**JEQ12_012624 (Malate dehydrogenase), Ovis aries**

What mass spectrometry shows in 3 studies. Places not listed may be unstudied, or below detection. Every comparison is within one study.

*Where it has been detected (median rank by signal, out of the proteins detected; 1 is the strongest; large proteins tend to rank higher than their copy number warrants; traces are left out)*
* sperm	#70 of 580 (1 study)
* lymphatic muscle cells	#85 of 770 (1 study)

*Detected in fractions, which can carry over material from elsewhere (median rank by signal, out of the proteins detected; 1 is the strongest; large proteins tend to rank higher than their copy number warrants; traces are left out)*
* amniotic epithelial cells, culture medium	#300 of 2400 (1 study)
* amniotic epithelial cells, microvesicle-depleted culture medium	#300 of 2100 (1 study)